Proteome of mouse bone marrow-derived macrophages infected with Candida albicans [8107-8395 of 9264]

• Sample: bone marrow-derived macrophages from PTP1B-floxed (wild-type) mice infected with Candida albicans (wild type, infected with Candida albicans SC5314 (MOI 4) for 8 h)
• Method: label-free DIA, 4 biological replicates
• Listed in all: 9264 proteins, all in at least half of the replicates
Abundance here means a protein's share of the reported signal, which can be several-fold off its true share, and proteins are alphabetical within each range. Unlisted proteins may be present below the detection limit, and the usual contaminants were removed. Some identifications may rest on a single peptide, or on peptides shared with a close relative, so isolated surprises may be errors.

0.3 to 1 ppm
Gene	Protein name	Matched species
Aar2	Protein AAR2 homolog	Mus musculus
Abi3	ABI gene family member 3	Mus musculus
Acer3	Alkaline ceramidase 3	Mus musculus
Afm	Afamin	Mus musculus
Akap1	A-kinase anchor protein 1, mitochondrial	Mus musculus
AKL1	Serine/threonine protein kinase	Candida albicans
Alg12	Dol-P-Man:Man(7)GlcNAc(2)-PP-Dol alpha-1,6-mannosyltransferase	Mus musculus
ALG13	UDP-N-acetylglucosamine transferase subunit ALG13	Candida albicans
Alkbh5	RNA demethylase ALKBH5	Mus musculus
Alkbh6	Probable RNA/DNA demethylase ALKBH6	Mus musculus
Als2	Alsin	Mus musculus
Angel2	Protein angel homolog 2	Mus musculus
Ankrd33b	Ankyrin repeat domain-containing protein 33B	Mus musculus
Ankrd40	Ankyrin repeat domain-containing protein 40	Mus musculus
Ap5s1	AP-5 complex subunit sigma-1	Mus musculus
APS3	Clathrin-associated protein AP-3 complex component APS3	Candida albicans
Arhgap26	Rho GTPase-activating protein 26	Mus musculus
Arl6ip6	ADP-ribosylation factor-like protein 6-interacting protein 6	Mus musculus
Asrgl1	Isoaspartyl peptidase/L-asparaginase	Mus musculus
Atp1a4	Sodium/potassium-transporting ATPase subunit alpha-4	Mus musculus
Atraid	All-trans retinoic acid-induced differentiation factor	Mus musculus
B4galt5	Beta-1,4-galactosyltransferase 5	Mus musculus
Bach1	Transcription regulator protein BACH1	Mus musculus
BEM3	Bem3p	Candida albicans
CAALFM_C403080WA	Uncharacterized protein	Candida albicans
CAALFM_C604650WA	Vacuolar membrane protease	Candida albicans
CAALFM_C702610CA	Uncharacterized protein	Candida albicans
CAALFM_CR10290CA	Trs120p	Candida albicans
Calcoco1	Calcium-binding and coiled-coil domain-containing protein 1	Mus musculus
CAP4	Cap4p	Candida albicans
CAS4	Cas4p	Candida albicans
Casp4	Caspase-4	Mus musculus
Cbll1	E3 ubiquitin-protein ligase Hakai	Mus musculus
Ccdc127	Coiled-coil domain-containing protein 127	Mus musculus
Ccnh	Cyclin-H	Mus musculus
Ccrl2	C-C chemokine receptor-like 2	Mus musculus
Cd151	CD151 antigen	Mus musculus
Cd300c2	CMRF-35-like molecule 4	Mus musculus
Cd302	CD302 antigen	Mus musculus
Cd40	Tumor necrosis factor receptor superfamily member 5	Mus musculus
Cd59a	CD59A glycoprotein	Mus musculus
CDC5	Serine/threonine-protein kinase	Candida albicans
Cdyl	Chromodomain Y-like protein	Mus musculus
CEM1	3-oxoacyl-[acyl-carrier-protein] synthase	Candida albicans
Cep55	Centrosomal protein of 55 kDa	Mus musculus
CET1	mRNA-capping enzyme subunit beta	Candida albicans
Chchd1	Small ribosomal subunit protein mS37	Mus musculus
Chil4	Chitinase-like protein 4	Mus musculus
Clk3	Dual specificity protein kinase CLK3	Mus musculus
Cmbl	Carboxymethylenebutenolidase homolog	Mus musculus
Cmc4	Cx9C motif-containing protein 4	Mus musculus
CNB1	Calcineurin subunit B	Candida albicans
CNH1	Cnh1p	Candida albicans
Cnih1	Protein cornichon homolog 1	Mus musculus
Coil	Coilin	Mus musculus
Col6a1	Collagen alpha-1(VI) chain	Mus musculus
Copz2	Coatomer subunit zeta-2	Mus musculus
Coro6	Coronin-6	Mus musculus
COX7	Cytochrome c oxidase subunit VII	Candida albicans
CPD1	2',3'-cyclic-nucleotide 3'-phosphodiesterase	Candida albicans
CRG1	Crg1p	Candida albicans
Crtc3	CREB-regulated transcription coactivator 3	Mus musculus
Csgalnact2	Chondroitin sulfate N-acetylgalactosaminyltransferase 2	Mus musculus
CTA4	Oleate-activated transcription factor	Candida albicans
Ctnna2	Catenin alpha-2	Mus musculus
Dcaf11	DDB1- and CUL4-associated factor 11	Mus musculus
Dcaf5	DDB1- and CUL4-associated factor 5	Mus musculus
Ddx52	Probable ATP-dependent RNA helicase DDX52	Mus musculus
Dennd1c	DENN domain-containing protein 1C	Mus musculus
Dmac1	Distal membrane-arm assembly complex protein 1	Mus musculus
Dnajc25	DnaJ homolog subfamily C member 25	Mus musculus
ELC1	Elongin-C	Candida albicans
Elp6	Elongator complex protein 6	Mus musculus
Ercc1	DNA excision repair protein ERCC-1	Mus musculus
Ercc3	General transcription and DNA repair factor IIH helicase/translocase subunit XPB	Mus musculus
EXM2	Exm2p	Candida albicans
FAA2-3	Faa2-3p	Candida albicans
Fam151b	Protein FAM151B	Mus musculus
Fbn1	Fibrillin-1	Mus musculus
Fbxl15	F-box/LRR-repeat protein 15	Mus musculus
Fbxo3	F-box only protein 3	Mus musculus
Fbxo42	F-box only protein 42	Mus musculus
Fcrl2	D3Fc receptor-like S, scavenger receptor	Mus musculus
FGR51	Fgr51p	Candida albicans
FKH2	Fork-head transcriptional regulator 2	Candida albicans
FTH1	Fth1p	Candida albicans
GCN5	Histone acetyltransferase GCN5	Candida albicans
Gdf3	Growth/differentiation factor 3	Mus musculus
Ggps1	Geranylgeranyl pyrophosphate synthase	Mus musculus
Glrx2	Glutaredoxin-2, mitochondrial	Mus musculus
Gpr143	G-protein coupled receptor 143	Mus musculus
Gtpbp10	GTP-binding protein 10	Mus musculus
Gtpbp8	GTP-binding protein 8	Mus musculus
Hdac10	Polyamine deacetylase HDAC10	Mus musculus
Herc1	E9HECT and RLD domain containing E3 ubiquitin protein ligase family member 1	Mus musculus
Herc2	E3 ubiquitin-protein ligase HERC2	Mus musculus
Herc6	E3 ISG15--protein ligase Herc6	Mus musculus
Hmg20a	High mobility group protein 20A	Mus musculus
HOT1	Transcription activator GCR1-like domain-containing protein	Candida albicans
HRK1	Putative serine/threonine protein kinase	Candida albicans
Ifi205a	Interferon-activable protein 205-A	Mus musculus
Iigp1	Interferon-inducible GTPase 1	Mus musculus
INN1	Inn1p	Candida albicans
IPK2	Kinase	Candida albicans
Jund	Transcription factor JunD	Mus musculus
Kcnj2	Inward rectifier potassium channel 2	Mus musculus
Kcnk13	Potassium channel subfamily K member 13	Mus musculus
Lpgat1	Acyl-CoA:lysophosphatidylglycerol acyltransferase 1	Mus musculus
Lrp12	Low-density lipoprotein receptor-related protein 12	Mus musculus
MAD1	Spindle assembly checkpoint component MAD1	Candida albicans
Mau2	MAU2 chromatid cohesion factor homolog	Mus musculus
Mblac1	Metallo-beta-lactamase domain-containing protein 1	Mus musculus
Mcur1	Mitochondrial calcium uniporter regulator 1	Mus musculus
MEA1	Mea1p	Candida albicans
Med18	Mediator of RNA polymerase II transcription subunit 18	Mus musculus
MED3	Med3p	Candida albicans
MED5	Mediator of RNA polymerase II transcription subunit 5	Candida albicans
Mfsd6	Major facilitator superfamily domain-containing protein 6	Mus musculus
Mipep	Mitochondrial intermediate peptidase	Mus musculus
MOB2	CBK1 kinase activator protein MOB2	Candida albicans
Mplkip	M-phase-specific PLK1-interacting protein	Mus musculus
Mtrr	Methionine synthase reductase	Mus musculus
Mvb12b	Multivesicular body subunit 12B	Mus musculus
Myo6	Unconventional myosin-VI	Mus musculus
Nbn	Nibrin	Mus musculus
NBP35	Cytosolic Fe-S cluster assembly factor NBP35	Candida albicans
Nckap5	Q29NCK-associated protein 5	Mus musculus
NDU1	NADH dehydrogenase (Ubiquinone) complex I, assembly factor 6	Candida albicans
Nfic	Nuclear factor 1 C-type	Mus musculus
NHX1	Sodium/hydrogen exchanger	Candida albicans
Nipa1	Magnesium transporter NIPA1	Mus musculus
Nopchap1	NOP protein chaperone 1	Mus musculus
Nsd2	Histone-lysine N-methyltransferase NSD2	Mus musculus
Nsmaf	Protein FAN	Mus musculus
Nsmce2	E3 SUMO-protein ligase NSE2	Mus musculus
Nsrp1	Nuclear speckle splicing regulatory protein 1	Mus musculus
Nudt13	NAD(P)H pyrophosphatase NUDT13, mitochondrial	Mus musculus
Nudt7	Peroxisomal coenzyme A diphosphatase NUDT7	Mus musculus
Nusap1	Nucleolar and spindle-associated protein 1	Mus musculus
OPY1	PH domain-containing protein	Candida albicans
ORC1	Origin recognition complex subunit 1	Candida albicans
orf19.10050	Methyltransferase type 11 domain-containing protein	Candida albicans
orf19.10062	WD_REPEATS_REGION domain-containing protein	Candida albicans
orf19.10314	DNA polymerase alpha subunit B	Candida albicans
orf19.10456	Protein FMP32, mitochondrial	Candida albicans
orf19.10651	PKS_ER domain-containing protein	Candida albicans
orf19.10782	RNA-polymerase II-associated protein 3-like C-terminal domain-containing protein	Candida albicans
orf19.11143	RNA polymerase II subunit B1 CTD phosphatase RPAP2 homolog	Candida albicans
orf19.11191	Alcohol dehydrogenase N-terminal domain-containing protein	Candida albicans
orf19.11263	Acetyl-coenzyme A transporter 1	Candida albicans
orf19.11404	Nucleotidase	Candida albicans
orf19.11465	Glycosyl hydrolase family 13 catalytic domain-containing protein	Candida albicans
orf19.11637	Non-structural maintenance of chromosomes element 4	Candida albicans
orf19.11715	Post-GPI attachment to proteins factor 3	Candida albicans
orf19.11958	Aspartate--tRNA ligase	Candida albicans
orf19.12358	Uncharacterized protein	Candida albicans
orf19.12360	Uncharacterized protein	Candida albicans
orf19.12372	Mid2 domain-containing protein	Candida albicans
orf19.12388	Protein YIP	Candida albicans
orf19.12516	Protein CMS1	Candida albicans
orf19.12601	Pyridoxamine 5'-phosphate oxidase Alr4036 family FMN-binding domain-containing protein	Candida albicans
orf19.12623	Very-long-chain (3R)-3-hydroxyacyl-CoA dehydratase	Candida albicans
orf19.12861	Phosphatase	Candida albicans
orf19.12912	DUF4484 domain-containing protein	Candida albicans
orf19.13274	Armadillo-like helical domain-containing protein	Candida albicans
orf19.13350	Uncharacterized protein	Candida albicans
orf19.13477	Phosphoglycerate mutase	Candida albicans
orf19.13650	SAC3/GANP/THP3 conserved domain-containing protein	Candida albicans
orf19.13662	Scaffold protein Nfu/NifU N-terminal domain-containing protein	Candida albicans
orf19.13670	DNA-dependent ATPase	Candida albicans
orf19.13751	Arf-GAP domain-containing protein	Candida albicans
orf19.13830	UDENN domain-containing protein	Candida albicans
orf19.14039	Acid phosphatase	Candida albicans
orf19.1795.1	Signal peptidase complex subunit	Candida albicans
orf19.4340.1	Sm protein F	Candida albicans
orf19.5825.1	Protein transport protein YOS1	Candida albicans
orf19.6419.1	Uncharacterized protein	Candida albicans
orf19.7321	Striatin N-terminal domain-containing protein	Candida albicans
orf19.7444	TFIIH complex subunit	Candida albicans
orf19.7552	U3 small nucleolar RNA-associated protein 14	Candida albicans
orf19.7589	ER membrane protein complex subunit 10	Candida albicans
orf19.7848	DUF2433 domain-containing protein	Candida albicans
orf19.7934	Trafficking protein particle complex subunit	Candida albicans
orf19.7958	OPA3-like protein	Candida albicans
orf19.8003	Uncharacterized protein	Candida albicans
orf19.8115	Centrin	Candida albicans
orf19.8124	H/ACA ribonucleoprotein complex non-core subunit NAF1	Candida albicans
orf19.8458	Diphthine--ammonia ligase	Candida albicans
orf19.8463	Phosphoprotein phosphatase	Candida albicans
orf19.8608	DOPA-dioxygenase	Candida albicans
orf19.8636	Cytochrome b5 heme-binding domain-containing protein	Candida albicans
orf19.9015	Altered inheritance of mitochondria protein 24, mitochondrial	Candida albicans
orf19.9103	Uncharacterized protein	Candida albicans
orf19.9147	TAFII55 protein conserved region domain-containing protein	Candida albicans
orf19.9343	Putative pantetheine-phosphate adenylyltransferase	Candida albicans
orf19.9453	Transcription activator GCR1-like domain-containing protein	Candida albicans
orf19.9772	U2 snRNP complex subunit	Candida albicans
orf19.9824	Flavin reductase like domain-containing protein	Candida albicans
PAC1	Nuclear distribution protein PAC1	Candida albicans
Palld	Palladin	Mus musculus
Pc	Pyruvate carboxylase, mitochondrial	Mus musculus
PEA2	Pea2p	Candida albicans
Pet117	Protein PET117 homolog, mitochondrial	Mus musculus
Pfkfb3	A0A0A66-phosphofructo-2-kinase/fructose-2,6-biphosphatase 3	Mus musculus
Pik3r6	Phosphoinositide 3-kinase regulatory subunit 6	Mus musculus
Plk1	Serine/threonine-protein kinase PLK1	Mus musculus
Pls1	Plastin-1	Mus musculus
Polr1d	DNA-directed RNA polymerases I and III subunit RPAC2	Mus musculus
Polr2k	DNA-directed RNA polymerases I, II, and III subunit RPABC4	Mus musculus
POM152	Pom152p	Candida albicans
Pomp	Proteasome maturation protein	Mus musculus
Prkrip1	PRKR-interacting protein 1	Mus musculus
Prl7c1	Prolactin-7C1	Mus musculus
Procr	Endothelial protein C receptor	Mus musculus
PSD2	Phosphatidylserine decarboxylase proenzyme 2	Candida albicans
PSF2	DNA replication complex GINS protein PSF2	Candida albicans
PTC1	Type 2C protein phosphatase	Candida albicans
Q8C708	Transmembrane protein C16orf54 homolog	Mus musculus
Rab6b	Ras-related protein Rab-6B	Mus musculus
RAD3	ATP-dependent DNA helicase CHL1	Candida albicans
Rce1	CAAX prenyl protease 2	Mus musculus
Rdh12	Retinol dehydrogenase 12	Mus musculus
Rft1	Man(5)GlcNAc(2)-PP-dolichol translocation protein RFT1	Mus musculus
Ribc1	RIB43A-like with coiled-coils protein 1	Mus musculus
Rnf115	E3 ubiquitin-protein ligase RNF115	Mus musculus
Rnf170	E3 ubiquitin-protein ligase RNF170	Mus musculus
Rpp40	Ribonuclease P protein subunit p40	Mus musculus
Rtn4ip1	NAD(P)H oxidoreductase RTN4IP1, mitochondrial	Mus musculus
Sap130	Histone deacetylase complex subunit SAP130	Mus musculus
Saysd1	SAYSvFN domain-containing protein 1	Mus musculus
Scaf4	SR-related and CTD-associated factor 4	Mus musculus
Scd2/Scd1/Scd4/…	Stearoyl-CoA desaturase 2	Mus musculus
Sdad1	Protein SDA1 homolog	Mus musculus
Selenon	Selenoprotein N	Mus musculus
SEN1	Putative DNA/RNA helicase	Candida albicans
Senp8	Sentrin-specific protease 8	Mus musculus
Serping1	Plasma protease C1 inhibitor	Mus musculus
SET3	Histone-binding protein	Candida albicans
Sft2d2	Vesicle transport protein SFT2B	Mus musculus
SIP5	Protein SIP5	Candida albicans
SIT1	Siderophore transporter	Candida albicans
SKO1	Transcriptional regulator SKO1	Candida albicans
Slc25a19	Mitochondrial thiamine pyrophosphate carrier	Mus musculus
Slc50a1	Sugar transporter SWEET1	Mus musculus
Slco4a1	Solute carrier organic anion transporter family member 4A1	Mus musculus
Slfn1	Schlafen family member 1	Mus musculus
Slu7	Pre-mRNA-splicing factor SLU7	Mus musculus
Smn1	Survival motor neuron protein	Mus musculus
SNG4	Sng4p	Candida albicans
Spc25	Kinetochore protein Spc25	Mus musculus
SWC4	SWR1-complex protein 4	Candida albicans
SWD2	WD-repeat containing protein	Candida albicans
Taf10	Transcription initiation factor TFIID subunit 10	Mus musculus
TAF10	Transcription initiation factor TFIID subunit 10	Candida albicans
TAF19	Transcription initiation factor TFIID subunit 13	Candida albicans
Taf9	Transcription initiation factor TFIID subunit 9	Mus musculus
Tbc1d20	TBC1 domain family member 20	Mus musculus
Tent4b	Terminal nucleotidyltransferase 4B	Mus musculus
Terf2	Telomeric repeat-binding factor 2	Mus musculus
Terf2ip	Telomeric repeat-binding factor 2-interacting protein 1	Mus musculus
Timm8b	Mitochondrial import inner membrane translocase subunit Tim8 B	Mus musculus
Tjap1	Tight junction-associated protein 1	Mus musculus
Tmed8	Protein TMED8	Mus musculus
Tmem167b	Protein kish-B	Mus musculus
Traf3ip3	TRAF3-interacting JNK-activating modulator	Mus musculus
Trim12a	Tripartite motif-containing protein 12A	Mus musculus
Trim16	Tripartite motif-containing protein 16	Mus musculus
TRM7	Putative tRNA (cytidine(32)/guanosine(34)-2'-O)-methyltransferase	Candida albicans
Tshr	Thyrotropin receptor	Mus musculus
Ttc39c	Tetratricopeptide repeat protein 39C	Mus musculus
Tubgcp6	Gamma-tubulin complex component 6	Mus musculus
Tyw5	tRNA wybutosine-synthesizing protein 5	Mus musculus
UBC15	Ubc15p	Candida albicans
Ube2f	NEDD8-conjugating enzyme UBE2F	Mus musculus
Ube2q2	Ubiquitin-conjugating enzyme E2 Q2	Mus musculus
UBP13	Ubiquitin carboxyl-terminal hydrolase	Candida albicans
UFE1	Ufe1p	Candida albicans
Ugt1a6	UDP-glucuronosyltransferase 1A6	Mus musculus
UME6	Transcriptional regulatory protein UME6	Candida albicans
Uqcc4	Ubiquinol-cytochrome c reductase complex assembly factor 4	Mus musculus
Usp46	Ubiquitin carboxyl-terminal hydrolase 46	Mus musculus
Vav2	Guanine nucleotide exchange factor VAV2	Mus musculus
Wipi1	WD repeat domain phosphoinositide-interacting protein 1	Mus musculus
Xpr1	Solute carrier family 53 member 1	Mus musculus
YSY6	Stress-associated endoplasmic reticulum protein	Candida albicans
Ythdc1	YTH domain-containing protein 1	Mus musculus
Zdhhc14	Palmitoyltransferase ZDHHC14	Mus musculus
Znf787	Zinc finger protein 787	Mus musculus
Znrd2	Protein ZNRD2	Mus musculus